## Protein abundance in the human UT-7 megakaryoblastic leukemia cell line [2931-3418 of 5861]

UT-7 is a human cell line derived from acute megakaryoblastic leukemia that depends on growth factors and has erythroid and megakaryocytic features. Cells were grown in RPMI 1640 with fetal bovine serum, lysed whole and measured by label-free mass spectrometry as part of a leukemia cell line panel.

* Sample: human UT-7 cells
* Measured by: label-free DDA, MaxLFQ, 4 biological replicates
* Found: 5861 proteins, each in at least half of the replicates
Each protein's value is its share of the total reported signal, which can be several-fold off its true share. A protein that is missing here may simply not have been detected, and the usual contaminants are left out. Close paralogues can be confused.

* YTHDF1: 33 ppm
* MRPL14: 33 ppm
* GTF2E2: 33 ppm
* ERCC6L: 33 ppm
* ZNF143: 33 ppm
* SMC5: 33 ppm
* TTC27: 33 ppm
* MRPL43: 32 ppm
* NOP9: 32 ppm
* BUD23: 32 ppm
* NUBP1: 32 ppm
* POLA2: 32 ppm
* RAB32: 32 ppm
* ITPR1: 32 ppm
* ARL6IP5: 32 ppm
* PIGT: 32 ppm
* GPSM3: 32 ppm
* TERF2: 32 ppm
* PPHLN1: 32 ppm
* CMSS1: 32 ppm
* EXOSC9: 32 ppm
* PRKAB1: 32 ppm
* UAP1L1: 32 ppm
* SAMHD1: 32 ppm
* UBFD1: 32 ppm
* CHD7: 32 ppm
* REPIN1: 32 ppm
* MCM3AP: 32 ppm
* NBEAL2: 32 ppm
* EXOC1: 32 ppm
* FHL2: 32 ppm
* EMC8: 32 ppm
* MYO5A: 32 ppm
* NDUFB6: 32 ppm
* NPTN: 32 ppm
* MICALL2: 32 ppm
* NENF: 32 ppm
* TOR4A: 32 ppm
* VPS35L: 32 ppm
* PRAF2: 32 ppm
* BROX: 32 ppm
* URB2: 32 ppm
* SHOC2: 32 ppm
* RRP15: 32 ppm
* IWS1: 32 ppm
* CKS1B: 32 ppm
* GTF2H2/GTF2H2C: 32 ppm
* VAMP7: 31 ppm
* TLK2: 31 ppm
* KRAS: 31 ppm
* PPCS: 31 ppm
* HEBP2: 31 ppm
* GGA3: 31 ppm
* RPTOR: 31 ppm
* IDH3G: 31 ppm
* RAB5B: 31 ppm
* VPS28: 31 ppm
* RRAGA/RRAGB: 31 ppm
* LAMTOR3: 31 ppm
* MAZ: 31 ppm
* SUGP1: 31 ppm
* SLC4A1AP: 31 ppm
* PYM1: 31 ppm
* LNPEP: 31 ppm
* FBXO7: 31 ppm
* PTPN23: 31 ppm
* INPP5B: 31 ppm
* TBC1D13: 31 ppm
* USP16: 31 ppm
* TRAFD1: 31 ppm
* ZMYM4: 31 ppm
* GSK3B: 31 ppm
* CREBBP: 31 ppm
* EXOSC5: 31 ppm
* BACC1: 31 ppm
* CHLSN: 31 ppm
* CSNK1D: 31 ppm
* DNAJB12: 31 ppm
* UBE2Z: 31 ppm
* RPUSD2: 31 ppm
* MAK16: 31 ppm
* ACSS2: 31 ppm
* BAG5: 31 ppm
* CNOT10: 31 ppm
* JMJD6: 31 ppm
* SPG21: 31 ppm
* PPP2R5C: 31 ppm
* POLE3: 31 ppm
* HEATR5B: 31 ppm
* KNTC1: 31 ppm
* EHMT2: 31 ppm
* PIK3CG: 31 ppm
* MAOB: 31 ppm
* SLC39A8: 31 ppm
* RAB9A: 31 ppm
* PATL1: 31 ppm
* MAPK8IP3: 31 ppm
* CHD8: 31 ppm
* ANLN: 31 ppm
* STX5: 30 ppm
* SNAPIN: 30 ppm
* STRN4: 30 ppm
* NDUFS5: 30 ppm
* TMED3: 30 ppm
* CORO1B: 30 ppm
* BRD2: 30 ppm
* STAT2: 30 ppm
* F11R: 30 ppm
* ERGIC1: 30 ppm
* SPOUT1: 30 ppm
* PRDX2: 30 ppm
* MLLT1: 30 ppm
* FAM32A: 30 ppm
* ITSN2: 30 ppm
* KIN: 30 ppm
* HOOK3: 30 ppm
* SPAG5: 30 ppm
* CDC16: 30 ppm
* UBE2C: 30 ppm
* ATL2: 30 ppm
* BMI1: 30 ppm
* CHEK2: 30 ppm
* PRKAR1B: 30 ppm
* FES: 30 ppm
* ARF5: 30 ppm
* SNUPN: 30 ppm
* PRPF39: 30 ppm
* SIPA1: 30 ppm
* TRIM26: 30 ppm
* ACSF2: 30 ppm
* MAP2K7: 30 ppm
* MIS18A: 30 ppm
* RNF126: 30 ppm
* COX6A1: 30 ppm
* NAGK: 30 ppm
* NDUFC2/NDUFC2-KCTD14: 30 ppm
* CD81: 30 ppm
* PRKD2: 30 ppm
* CDK9: 30 ppm
* INTS9: 30 ppm
* MPI: 30 ppm
* RIMOC1: 30 ppm
* METTL3: 30 ppm
* MED23: 30 ppm
* SAP130: 30 ppm
* CYB5R1: 30 ppm
* PRRC1: 29 ppm
* PEX11B: 29 ppm
* DBR1: 29 ppm
* TACO1: 29 ppm
* MECP2: 29 ppm
* OTULIN: 29 ppm
* NME7: 29 ppm
* PLEKHF2: 29 ppm
* SLBP: 29 ppm
* SAR1B: 29 ppm
* NHLRC2: 29 ppm
* CCDC93: 29 ppm
* GPX4: 29 ppm
* RMDN3: 29 ppm
* KAT7: 29 ppm
* TRAPPC5: 29 ppm
* GABPB1: 29 ppm
* SAAL1: 29 ppm
* BRCC3: 29 ppm
* MRPL17: 29 ppm
* MRPS26: 29 ppm
* TNIP1: 29 ppm
* PNO1: 29 ppm
* PITPNA: 29 ppm
* CHCHD4: 29 ppm
* NMI: 29 ppm
* GSDMD: 29 ppm
* EPN1: 29 ppm
* CIAO3: 29 ppm
* PIP4K2C: 29 ppm
* NUDT2: 29 ppm
* ZNF622: 29 ppm
* DST: 29 ppm
* SLC33A1: 29 ppm
* TAL1: 29 ppm
* ALG1: 29 ppm
* EXOSC7: 29 ppm
* WDR55: 29 ppm
* FIS1: 29 ppm
* AP3M1: 29 ppm
* CHEK1: 29 ppm
* DCTN3: 29 ppm
* RETSAT: 29 ppm
* ADI1: 29 ppm
* PI4KB: 29 ppm
* TIMM8B: 29 ppm
* MRPL3: 29 ppm
* NVL: 29 ppm
* KCNAB2: 29 ppm
* KIF13B: 29 ppm
* CTTN: 29 ppm
* PPFIA1: 29 ppm
* FANCD2: 28 ppm
* CENPV: 28 ppm
* CDH1: 28 ppm
* SLC44A2: 28 ppm
* CHCHD2/CHCHD2P9: 28 ppm
* VAC14: 28 ppm
* CMTR1: 28 ppm
* BRD3: 28 ppm
* BRK1: 28 ppm
* PCCA: 28 ppm
* METTL1: 28 ppm
* KTI12: 28 ppm
* NIPSNAP2: 28 ppm
* IMP4: 28 ppm
* CHD3: 28 ppm
* MTM1: 28 ppm
* OARD1: 28 ppm
* EPB41L3: 28 ppm
* USP25: 28 ppm
* REEP5: 28 ppm
* UQCR10: 28 ppm
* CEP350: 28 ppm
* BPNT2: 28 ppm
* ITCH: 28 ppm
* PSPH: 28 ppm
* NCBP2: 28 ppm
* PHAX: 28 ppm
* COX20: 28 ppm
* DDX55: 28 ppm
* SZRD1: 28 ppm
* PLGRKT: 28 ppm
* TBC1D9B: 28 ppm
* EHD4: 28 ppm
* POLR3B: 28 ppm
* NELFE: 28 ppm
* C8orf82: 28 ppm
* OSBPL9: 28 ppm
* LGALS8: 28 ppm
* ARL3: 28 ppm
* PTDSS1: 28 ppm
* NDUFB7: 28 ppm
* IFT25: 28 ppm
* DCP1A: 28 ppm
* RHOT1: 28 ppm
* CASP8: 28 ppm
* CD47: 28 ppm
* FASTKD5: 28 ppm
* RRP8: 28 ppm
* CCS: 28 ppm
* ABCC1: 28 ppm
* TMEM165: 28 ppm
* TFCP2: 27 ppm
* KMT2D: 27 ppm
* DMAP1: 27 ppm
* DAXX: 27 ppm
* GHDC: 27 ppm
* VPS18: 27 ppm
* PDRG1: 27 ppm
* IST1: 27 ppm
* ARAP1: 27 ppm
* OGA: 27 ppm
* WASHC4: 27 ppm
* PJA2: 27 ppm
* CENPC: 27 ppm
* GCFC2: 27 ppm
* ERC1: 27 ppm
* MRPL58: 27 ppm
* PPP1R11: 27 ppm
* PAXBP1: 27 ppm
* PMM2: 27 ppm
* EML3: 27 ppm
* ATP6AP2: 27 ppm
* ACYP1: 27 ppm
* NDUFAF4: 27 ppm
* HSBP1: 27 ppm
* EMC7: 27 ppm
* TTF2: 27 ppm
* BABAM1: 27 ppm
* TJP2: 27 ppm
* THG1L: 27 ppm
* GCC2: 27 ppm
* RALB: 27 ppm
* CCNA2: 27 ppm
* PNKP: 27 ppm
* FAM117A: 27 ppm
* TLR7: 26 ppm
* EHBP1L1: 26 ppm
* ELOVL5: 26 ppm
* GMPPB: 26 ppm
* NDUFS4: 26 ppm
* DLG1: 26 ppm
* TCF12: 26 ppm
* OSBPL6: 26 ppm
* QSOX2: 26 ppm
* MACROD1: 26 ppm
* MIER1: 26 ppm
* RAB4A: 26 ppm
* TMEM126A: 26 ppm
* CDKN2C: 26 ppm
* SRP19: 26 ppm
* FASTKD2: 26 ppm
* ANAPC5: 26 ppm
* ARAF: 26 ppm
* IRAG2: 26 ppm
* CHMP6: 26 ppm
* MYB: 26 ppm
* MRPL24: 26 ppm
* CDC20: 26 ppm
* MNAT1: 26 ppm
* FXR2: 26 ppm
* PHKB: 26 ppm
* AP3S1: 26 ppm
* UBE2G1: 26 ppm
* NOM1: 26 ppm
* DCTN4: 26 ppm
* SMN1: 26 ppm
* POM121: 26 ppm
* ZCCHC3: 26 ppm
* RABL3: 26 ppm
* UBE2J1: 26 ppm
* TARBP1: 26 ppm
* PLEKHO2: 26 ppm
* CCDC25: 26 ppm
* VPS53: 26 ppm
* RAF1: 26 ppm
* URM1: 26 ppm
* UBE2Q1: 26 ppm
* LEMD3: 26 ppm
* MCU: 26 ppm
* TRIM56: 26 ppm
* GGPS1: 26 ppm
* BUB1B: 26 ppm
* CDYL: 26 ppm
* TCF3: 26 ppm
* MRPL10: 26 ppm
* C11orf98: 26 ppm, detected in 3 of 4
* MT-CO3: 26 ppm
* DMTN: 26 ppm
* SPINT2: 26 ppm
* GPATCH8: 26 ppm
* NGDN: 26 ppm
* CBLL1: 26 ppm
* CEP85: 26 ppm
* GLB1: 26 ppm
* DIS3L: 26 ppm
* CDCA8: 26 ppm
* ETFDH: 26 ppm
* MRPL42: 26 ppm
* CTSS: 26 ppm
* HNRNPLL: 26 ppm
* KNOP1: 25 ppm
* EPHX1: 25 ppm
* AAR2: 25 ppm
* TBC1D23: 25 ppm
* SMG1: 25 ppm
* F5GX68: 25 ppm
* SLC25A19: 25 ppm
* MED12: 25 ppm
* C1orf50: 25 ppm
* KIF15: 25 ppm
* CD70: 25 ppm
* VTI1B: 25 ppm
* IMP3: 25 ppm
* ARMCX3: 25 ppm
* SH3KBP1: 25 ppm
* ATG4B: 25 ppm
* SELPLG: 25 ppm
* LANCL2: 25 ppm
* RBM33: 25 ppm
* MAP2K4: 25 ppm
* DNAJC17: 25 ppm
* MRPL57: 25 ppm
* ABT1: 25 ppm
* SLC43A3: 25 ppm
* SAMD9: 25 ppm
* MRPL11: 25 ppm
* MRPL47: 25 ppm
* ALDH1B1: 25 ppm
* RPAP1: 25 ppm
* COX7C: 25 ppm, detected in 3 of 4
* FUCA1: 25 ppm
* ALG5: 25 ppm
* CTSA: 25 ppm
* TCF25: 25 ppm
* MACO1: 25 ppm
* CPSF4: 25 ppm
* MRPS16: 25 ppm
* FMR1: 25 ppm
* KDM2A: 25 ppm
* CKS2: 25 ppm
* HIKESHI: 25 ppm
* QRICH1: 25 ppm
* RBBP9: 25 ppm
* HEATR3: 25 ppm
* CFAP20: 25 ppm
* ECT2: 25 ppm, detected in 3 of 4
* SKP2: 25 ppm
* KAT8: 25 ppm
* GOLT1B: 25 ppm, detected in 3 of 4
* WBP2: 25 ppm
* EXOSC2: 25 ppm
* BLM: 25 ppm
* GIPC1: 25 ppm
* GALK2: 25 ppm
* NCK1: 25 ppm
* CEP43: 25 ppm
* IRF3: 25 ppm
* SELENOH: 25 ppm
* MGST1: 24 ppm
* MSTO1: 24 ppm
* POLR3C: 24 ppm
* TKFC: 24 ppm
* NCBP3: 24 ppm
* SMARCAD1: 24 ppm
* MAPKAPK3: 24 ppm
* DIAPH3: 24 ppm
* GABARAP: 24 ppm, detected in 3 of 4
* COMMD1: 24 ppm
* TOMM7: 24 ppm
* AAMDC: 24 ppm
* BCL2L13: 24 ppm
* NT5C3A: 24 ppm
* TPRKB: 24 ppm
* TIMELESS: 24 ppm
* ALKBH2: 24 ppm
* RP2: 24 ppm
* RAB8B: 24 ppm
* NDUFA6: 24 ppm
* HSF1: 24 ppm
* RAD51AP1: 24 ppm
* TATDN1: 24 ppm
* PAIP2: 24 ppm
* PUM2: 24 ppm
* CAVIN1: 24 ppm
* SMIM12: 24 ppm
* SPR: 24 ppm
* TUT7: 24 ppm
* SPTLC2: 24 ppm
* KIF20B: 24 ppm
* INTS14: 24 ppm
* MLH1: 24 ppm
* FAHD1: 24 ppm
* PALS2: 24 ppm
* DNAJC5: 24 ppm, detected in 3 of 4
* DYNC1LI2: 24 ppm
* CLIP2: 24 ppm
* GCA: 24 ppm
* SLC7A5: 24 ppm
* HINT2: 24 ppm
* UBE2V2: 24 ppm
* PCCB: 24 ppm
* WDR4: 24 ppm
* MAX: 24 ppm
* COMMD4: 24 ppm
* ORC5: 24 ppm
* SMC6: 24 ppm
* MIPEP: 24 ppm
* MORF4L2: 24 ppm
* SLC16A3: 24 ppm
* ARFGAP3: 24 ppm
* CEMIP2: 24 ppm
* FBXO22: 24 ppm
* AURKA: 24 ppm
* PNISR: 24 ppm
* HDAC6: 24 ppm
* JAK2: 24 ppm
* TAPBP: 24 ppm
* VMA21: 23 ppm
* FYTTD1: 23 ppm
* MTF2: 23 ppm
* PIK3AP1: 23 ppm
* LRRC8D: 23 ppm
* MPC1: 23 ppm
* PRPSAP1: 23 ppm
* NDUFA12: 23 ppm
* ARFGEF2: 23 ppm
* QTRT2: 23 ppm
* RALA: 23 ppm
* PREB: 23 ppm
* TMEM9: 23 ppm
* SLC25A29: 23 ppm
* USP22: 23 ppm
* NPC2: 23 ppm
* CFAP298: 23 ppm
* TAF6: 23 ppm
* CHMP2A: 23 ppm
* ERCC3: 23 ppm
* RALBP1: 23 ppm
* TBC1D10B: 23 ppm
* SMG7: 23 ppm